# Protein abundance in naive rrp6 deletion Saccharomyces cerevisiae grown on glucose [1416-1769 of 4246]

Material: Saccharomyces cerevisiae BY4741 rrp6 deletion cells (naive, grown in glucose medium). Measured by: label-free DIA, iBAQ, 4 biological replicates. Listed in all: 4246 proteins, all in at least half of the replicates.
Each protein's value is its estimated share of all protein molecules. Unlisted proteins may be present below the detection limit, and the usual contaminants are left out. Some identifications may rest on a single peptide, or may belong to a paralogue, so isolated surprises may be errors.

| Rank | Symbol | Accession | Share (ppm) |
| --- | --- | --- | --- |
| 1416 | YBR126W-A | Q8TGU7 | 33 |
| 1417 | GOS1 | P38736 | 33 |
| 1418 | MRP1 | P10662 | 33 |
| 1419 | MLP1 | Q02455 | 33 |
| 1420 | SMY1 | P32364 | 33 |
| 1421 | ECM19 | Q06011 | 33 |
| 1422 | GRX8 | Q05926 | 33 |
| 1423 | NOT3 | P06102 | 33 |
| 1424 | ESF2 | P53743 | 33 |
| 1425 | ECM16 | Q04217 | 33 |
| 1426 | YSF3 | P0C074 | 33 |
| 1427 | YMR310C | Q04867 | 32 |
| 1428 | SCP1 | Q08873 | 32 |
| 1429 | SED5 | Q01590 | 32 |
| 1430 | NOP8 | Q08287 | 32 |
| 1431 | IPI1 | P38803 | 32 |
| 1432 | IAH1 | P41734 | 32 |
| 1433 | UTP30 | P36144 | 32 |
| 1434 | RFC4 | P40339 | 32 |
| 1435 | UBC6 | P33296 | 32 |
| 1436 | MIA40 | P36046 | 32 |
| 1437 | DUS3 | Q06053 | 32 |
| 1438 | STE18 | P18852 | 32 |
| 1439 | ENT2 | Q05785 | 32 |
| 1440 | YHR127W | P38833 | 32 |
| 1441 | YER152C | P10356 | 32 |
| 1442 | MSC1 | Q03104 | 32 |
| 1443 | ERG8 | P24521 | 32 |
| 1444 | YPK1 | P12688 | 32 |
| 1445 | MYO5 | Q04439 | 32 |
| 1446 | YIL108W | P40483 | 31 |
| 1447 | NOP9 | P47077 | 31 |
| 1448 | ARF2 | P19146 | 31 |
| 1449 | NOP53 | Q12080 | 31 |
| 1450 | ATX1 | P38636 | 31 |
| 1451 | XPT1 | P47165 | 31 |
| 1452 | UTP11 | P34247 | 31 |
| 1453 | MYO2 | P19524 | 31 |
| 1454 | RER1 | P25560 | 31 |
| 1455 | ECM10 | P39987 | 31 |
| 1456 | NAT5 | Q08689 | 31 |
| 1457 | SMD3 | P43321 | 31 |
| 1458 | NIC96 | P34077 | 31 |
| 1459 | PHO91 | P27514 | 31 |
| 1460 | OTU2 | P38747 | 31 |
| 1461 | TPS2 | P31688 | 31 |
| 1462 | DPH1 | P40487 | 31 |
| 1463 | ERG5 | P54781 | 31 |
| 1464 | RAS1 | P01119 | 31 |
| 1465 | GET1 | P53192 | 31 |
| 1466 | RAI1 | P53063 | 31 |
| 1467 | DUG2 | P38149 | 31 |
| 1468 | POS5 | Q06892 | 31 |
| 1469 | ADH2 | P00331 | 30 |
| 1470 | DIT1 | P21623 | 30 |
| 1471 | GNP1 | P48813 | 30 |
| 1472 | SIS2 | P36024 | 30 |
| 1473 | YCF1 | P39109 | 30 |
| 1474 | MAK5 | P38112 | 30 |
| 1475 | SRB2 | P34162 | 30 |
| 1476 | TED1 | P40533 | 30 |
| 1477 | RAT1 | Q02792 | 30 |
| 1478 | PRS2 | P38620 | 30 |
| 1479 | STH1 | P32597 | 30 |
| 1480 | STO1 | P34160 | 30 |
| 1481 | NUC1 | P08466 | 30 |
| 1482 | MRPL19 | P53875 | 30 |
| 1483 | QCR7 | P00128 | 30 |
| 1484 | NDE1 | P40215 | 30 |
| 1485 | SDH8 | P38345 | 30 |
| 1486 | TCD1 | P38756 | 30 |
| 1487 | KTI12 | P34253 | 30 |
| 1488 | RUB1 | Q03919 | 30 |
| 1489 | DDI1 | P40087 | 30 |
| 1490 | YUH1 | P35127 | 30 |
| 1491 | OXP1 | P28273 | 30 |
| 1492 | SML1 | Q04964 | 30 |
| 1493 | BMS1 | Q08965 | 30 |
| 1494 | NUP49 | Q02199 | 30 |
| 1495 | MCM3 | P24279 | 29 |
| 1496 | NNT1 | Q05874 | 29 |
| 1497 | PAN6 | P40459 | 29 |
| 1498 | DET1 | Q99288 | 29 |
| 1499 | REB1 | P21538 | 29 |
| 1500 | CNB1 | P25296 | 29 |
| 1501 | SDA1 | P53313 | 29 |
| 1502 | YPL067C | Q02754 | 29 |
| 1503 | NOP14 | Q99207 | 29 |
| 1504 | UBA4 | P38820 | 29 |
| 1505 | EHT1 | P38295 | 29 |
| 1506 | NUP82 | P40368 | 29 |
| 1507 | YKR070W | P36151 | 29 |
| 1508 | MRPL13 | Q02204 | 29 |
| 1509 | SPE2 | P21182 | 29 |
| 1510 | TCB1 | Q12466 | 29 |
| 1511 | FCF2 | Q12035 | 29 |
| 1512 | YMR31 | P19955 | 29 |
| 1513 | TRP4 | P07285 | 29 |
| 1514 | OSH2 | Q12451 | 29 |
| 1515 | ECM14 | P38836 | 29 |
| 1516 | GRX7 | P38068 | 29 |
| 1517 | SPT15 | P13393 | 29 |
| 1518 | RBD2 | Q12270 | 29 |
| 1519 | HMG1 | P12683 | 29 |
| 1520 | RRP43 | P25359 | 29 |
| 1521 | UTP5 | Q04177 | 29 |
| 1522 | SGT1 | Q08446 | 28 |
| 1523 | EIS1 | Q05050 | 28 |
| 1524 | SEC7 | P11075 | 28 |
| 1525 | SNQ2 | P32568 | 28 |
| 1526 | PHA2 | P32452 | 28 |
| 1527 | RQC2 | Q12532 | 28 |
| 1528 | PRP19 | P32523 | 28 |
| 1529 | RRP14 | P36080 | 28 |
| 1530 | LTV1 | P34078 | 28 |
| 1531 | TCD2 | P36101 | 28 |
| 1532 | MDE1 | P47095 | 28 |
| 1533 | ISW1 | P38144 | 28 |
| 1534 | IMG2 | P25642 | 28 |
| 1535 | BUR6 | P40096 | 28 |
| 1536 | CWH41 | P53008 | 28 |
| 1537 | PLB1 | P39105 | 28 |
| 1538 | ANB1 | P19211 | 28 |
| 1539 | SPC2 | Q04969 | 28 |
| 1540 | RSC9 | Q03124 | 28 |
| 1541 | BDH1 | P39714 | 28 |
| 1542 | NCB2 | Q92317 | 28 |
| 1543 | SEC62 | P21825 | 28 |
| 1544 | PBR1 | P53878 | 28 |
| 1545 | CPR7 | P47103 | 28 |
| 1546 | CIS3 | P47001 | 28 |
| 1547 | ARP5 | P53946 | 28 |
| 1548 | RAD2 | P07276 | 28 |
| 1549 | YER034W | P40022 | 28 |
| 1550 | YKL069W | P36088 | 28 |
| 1551 | ALD3 | P54114 | 28 |
| 1552 | YGR266W | P53326 | 28 |
| 1553 | IGO2 | Q9P305 | 28 |
| 1554 | ATP14 | Q12349 | 27 |
| 1555 | UTP18 | P40362 | 27 |
| 1556 | TRM44 | Q02648 | 27 |
| 1557 | ERG24 | P32462 | 27 |
| 1558 | MET5 | P47169 | 27 |
| 1559 | AIM6 | Q07716 | 27 |
| 1560 | REP2 | P03872 | 27 |
| 1561 | RNA15 | P25299 | 27 |
| 1562 | HTL1 | Q9URQ5 | 27 |
| 1563 | DBP6 | P53734 | 27 |
| 1564 | UTP25 | P40498 | 27 |
| 1565 | SDH7 | Q04401 | 27 |
| 1566 | ERV1 | P27882 | 27 |
| 1567 | GPI16 | P38875 | 27 |
| 1568 | MRP10 | O75012 | 27 |
| 1569 | SEC16 | P48415 | 27 |
| 1570 | RRP8 | P38961 | 27 |
| 1571 | PAP1 | P29468 | 27 |
| 1572 | TSR2 | Q06672 | 27 |
| 1573 | BNA5 | Q05979 | 27 |
| 1574 | NUM1 | Q00402 | 27 |
| 1575 | YGP1 | P38616 | 26 |
| 1576 | GCG1 | P32656 | 26 |
| 1577 | RPC53 | P25441 | 26 |
| 1578 | ARO9 | P38840 | 26 |
| 1579 | DOA1 | P36037 | 26 |
| 1580 | PIS1 | P06197 | 26 |
| 1581 | UTP21 | Q06078 | 26 |
| 1582 | RTC3 | P38804 | 26 |
| 1583 | TSC13 | Q99190 | 26 |
| 1584 | TRM10 | Q12400 | 26 |
| 1585 | TOP2 | P06786 | 26 |
| 1586 | YNL134C | P53912 | 26 |
| 1587 | RPC82 | P32349 | 26 |
| 1588 | MEF1 | P25039 | 26 |
| 1589 | SYH1 | Q02875 | 26 |
| 1590 | HBN1 | Q96VH4 | 26 |
| 1591 | NDC1 | P32500 | 26 |
| 1592 | YHR122W | P38829 | 26 |
| 1593 | UBX4 | P54730 | 26 |
| 1594 | DPH2 | P32461 | 26 |
| 1595 | LDB7 | P38210 | 26 |
| 1596 | YPI1 | P43587 | 26 |
| 1597 | ECM29 | P38737 | 26 |
| 1598 | GGC1 | P38988 | 26 |
| 1599 | STE23 | Q06010 | 26 |
| 1600 | HXT1 | P32465 | 26 |
| 1601 | CTS1 | P29029 | 25 |
| 1602 | TFG2 | P41896 | 25 |
| 1603 | HHO1 | P53551 | 25 |
| 1604 | RTF1 | P53064 | 25 |
| 1605 | CRH1 | P53301 | 25 |
| 1606 | MET7 | Q08645 | 25 |
| 1607 | GLO1 | P50107 | 25 |
| 1608 | NOT5 | Q12514 | 25 |
| 1609 | RBK1 | P25332 | 25 |
| 1610 | COX14 | P39103 | 25 |
| 1611 | SKI6 | P46948 | 25 |
| 1612 | ERV41 | Q04651 | 25 |
| 1613 | SNL1 | P40548 | 25 |
| 1614 | SKI8 | Q02793 | 25 |
| 1615 | IES4 | Q08561 | 25 |
| 1616 | SIM1 | P40472 | 25 |
| 1617 | SUA5 | P32579 | 25 |
| 1618 | SPC19 | Q03954 | 25 |
| 1619 | MNN10 | P50108 | 25 |
| 1620 | RPO31 | P04051 | 25 |
| 1621 | MOT2 | P34909 | 25 |
| 1622 | UTP10 | P42945 | 25 |
| 1623 | YBR056W | P38081 | 25 |
| 1624 | NPL4 | P33755 | 25 |
| 1625 | YME1 | P32795 | 25 |
| 1626 | GPM3 | Q12326 | 25 |
| 1627 | STT3 | P39007 | 24 |
| 1628 | YGR017W | P53210 | 24 |
| 1629 | ANP1 | P32629 | 24 |
| 1630 | EDC3 | P39998 | 24 |
| 1631 | HRR25 | P29295 | 24 |
| 1632 | UBA2 | P52488 | 24 |
| 1633 | CDC53 | Q12018 | 24 |
| 1634 | JIP5 | Q06214 | 24 |
| 1635 | SMY2 | P32909 | 24 |
| 1636 | PDC5 | P16467 | 24 |
| 1637 | SNF1 | P06782 | 24 |
| 1638 | TY1B-DR3 | Q99231 | 24 |
| 1639 | COY1 | P34237 | 24 |
| 1640 | RDS3 | Q06835 | 24 |
| 1641 | RSM19 | P53733 | 24 |
| 1642 | GSH1 | P32477 | 24 |
| 1643 | AYR1 | P40471 | 24 |
| 1644 | APM3 | P38153 | 24 |
| 1645 | SHE3 | P38272 | 24 |
| 1646 | NCS2 | P53923 | 24 |
| 1647 | WHI3 | P34761 | 24 |
| 1648 | NTH1 | P32356 | 24 |
| 1649 | OSM1 | P21375 | 24 |
| 1650 | MDN1 | Q12019 | 24 |
| 1651 | CET1 | O13297 | 24 |
| 1652 | SCH9 | P11792 | 23 |
| 1653 | REX2 | P54964 | 23 |
| 1654 | TRM3 | Q07527 | 23 |
| 1655 | SAP1 | P39955 | 23 |
| 1656 | DCP2 | P53550 | 23 |
| 1657 | RPL15B | P54780 | 23 |
| 1658 | ARP4 | P80428 | 23 |
| 1659 | RAD51 | P25454 | 23 |
| 1660 | PEX11 | Q12462 | 23 |
| 1661 | YML131W | Q03102 | 23 |
| 1662 | CCR4 | P31384 | 23 |
| 1663 | NMA1 | Q06178 | 23 |
| 1664 | YFH7 | P43591 | 23 |
| 1665 | STV1 | P37296 | 23 |
| 1666 | FOL1 | P53848 | 23 |
| 1667 | FCF1 | Q05498 | 23 |
| 1668 | MRPL25 | P23369 | 23 |
| 1669 | MCM4 | P30665 | 23 |
| 1670 | MDG1 | P53885 | 23 |
| 1671 | TFC7 | Q12415 | 23 |
| 1672 | YGR130C | P53278 | 23 |
| 1673 | KRE9 | P39005 | 23 |
| 1674 | RSC6 | P25632 | 23 |
| 1675 | SMM1 | P53720 | 23 |
| 1676 | SSU72 | P53538 | 23 |
| 1677 | MEH1 | Q02205 | 23 |
| 1678 | LSM8 | P47093 | 23 |
| 1679 | STE4 | P18851 | 23 |
| 1680 | DCP1 | Q12517 | 23 |
| 1681 | MCM6 | P53091 | 23 |
| 1682 | DBF2 | P22204 | 23 |
| 1683 | NNR2 | P36059 | 23 |
| 1684 | UBX7 | P38349 | 23 |
| 1685 | HOC1 | P47124 | 23 |
| 1686 | TMA64 | Q04600 | 23 |
| 1687 | TYW3 | P53177 | 23 |
| 1688 | PUF4 | P25339 | 22 |
| 1689 | YLR118C | Q12354 | 22 |
| 1690 | PFF1 | P38244 | 22 |
| 1691 | CDC8 | P00572 | 22 |
| 1692 | TFG1 | P41895 | 22 |
| 1693 | MET12 | P46151 | 22 |
| 1694 | ARP8 | Q12386 | 22 |
| 1695 | INP53 | Q12271 | 22 |
| 1696 | FRE1 | P32791 | 22 |
| 1697 | MAS2 | P11914 | 22 |
| 1698 | REF2 | P42073 | 22 |
| 1699 | FMP46 | P36141 | 22 |
| 1700 | RPD3 | P32561 | 22 |
| 1701 | NUP133 | P36161 | 22 |
| 1702 | AFG2 | P32794 | 22 |
| 1703 | SCW10 | Q04951 | 22 |
| 1704 | AOS1 | Q06624 | 22 |
| 1705 | LRP1 | P38801 | 22 |
| 1706 | SFB2 | P53953 | 22 |
| 1707 | RNA14 | P25298 | 22 |
| 1708 | CKA1 | P15790 | 22 |
| 1709 | IMH1 | Q06704 | 22 |
| 1710 | RET1 | P22276 | 22 |
| 1711 | RTT106 | P40161 | 22 |
| 1712 | MKT1 | P40850 | 22 |
| 1713 | ABD1 | P32783 | 22 |
| 1714 | HBS1 | P32769 | 22 |
| 1715 | URE2 | P23202 | 22 |
| 1716 | DLD1 | P32891 | 22 |
| 1717 | YLR407W | Q06070 | 22 |
| 1718 | POM152 | P39685 | 22 |
| 1719 | ADI1 | Q03677 | 22 |
| 1720 | SGV1 | P23293 | 22 |
| 1721 | YBL055C | P34220 | 22 |
| 1722 | MHR1 | Q06630 | 22 |
| 1723 | LHS1 | P36016 | 22 |
| 1724 | ATF2 | P53296 | 21 |
| 1725 | YIM1 | P28625 | 21 |
| 1726 | ISN1 | Q99312 | 21 |
| 1727 | NUP159 | P40477 | 21 |
| 1728 | CYT1 | P07143 | 21 |
| 1729 | ALG13 | P53178 | 21 |
| 1730 | NUP100 | Q02629 | 21 |
| 1731 | MIC10 | Q96VH5 | 21 |
| 1732 | YPR010C-A | A5Z2X5 | 21 |
| 1733 | NOP19 | P53317 | 21 |
| 1734 | MSH6 | Q03834 | 21 |
| 1735 | BOS1 | P25385 | 21 |
| 1736 | CCW12 | Q12127 | 21 |
| 1737 | PET191 | Q02772 | 21 |
| 1738 | PAL1 | Q05518 | 21 |
| 1739 | CCC1 | P47818 | 21 |
| 1740 | YCK3 | P39962 | 21 |
| 1741 | UBP1 | P25037 | 21 |
| 1742 | MRPL20 | P22354 | 21 |
| 1743 | BOL2 | P53082 | 21 |
| 1744 | MXR2 | P25566 | 21 |
| 1745 | TYW1 | Q08960 | 21 |
| 1746 | MRS6 | P32864 | 21 |
| 1747 | MIC19 | P43594 | 21 |
| 1748 | VRP1 | P37370 | 21 |
| 1749 | NUP157 | P40064 | 21 |
| 1750 | MRPS8 | Q03799 | 21 |
| 1751 | POP2 | P39008 | 21 |
| 1752 | VPS13 | Q07878 | 21 |
| 1753 | HIT1 | P46973 | 21 |
| 1754 | RAD6 | P06104 | 20 |
| 1755 | BZZ1 | P38822 | 20 |
| 1756 | COX20 | Q04935 | 20 |
| 1757 | RIX1 | P38883 | 20 |
| 1758 | MCM1 | P11746 | 20 |
| 1759 | AIM21 | P40563 | 20 |
| 1760 | PUF3 | Q07807 | 20 |
| 1761 | NTC20 | P38302 | 20 |
| 1762 | CKI1 | P20485 | 20 |
| 1763 | HEM4 | P06174 | 20 |
| 1764 | NUP1 | P20676 | 20 |
| 1765 | CSE1 | P33307 | 20 |
| 1766 | ADY2 | P25613 | 20 |
| 1767 | COX12 | Q01519 | 20 |
| 1768 | GFD1 | Q04839 | 20 |
| 1769 | MIX23 | P38162 | 20 |